CHLRE_07g332300v5 Uncharacterized protein in Chlamydomonas reinhardtii

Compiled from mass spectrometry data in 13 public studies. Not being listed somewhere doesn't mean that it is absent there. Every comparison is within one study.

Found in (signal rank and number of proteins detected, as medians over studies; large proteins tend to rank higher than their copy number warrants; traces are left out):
  cultured cells	rank 780 of 2600 (12 studies, middle half 590 to 1200)

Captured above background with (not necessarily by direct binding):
  uL5c-HA pull-down vs untagged control, both at 25 °C [anti-HA pull-downs of plastid ribosomes (uL5c-HA) from Chlamydomonas reinhardtii CC-1690 cells vs anti-HA pull-downs from Chlamydomonas reinhardtii CC-1690 cells without HA-tagged protein]: 9.4× (n=3)
  uL5c-HA pull-down vs untagged control, both after 180 min at 40 °C [anti-HA pull-downs of plastid ribosomes (uL5c-HA) from Chlamydomonas reinhardtii CC-1690 cells vs anti-HA pull-downs from Chlamydomonas reinhardtii CC-1690 cells without HA-tagged protein]: quantified only in L5-HA 180 min heat (n=3)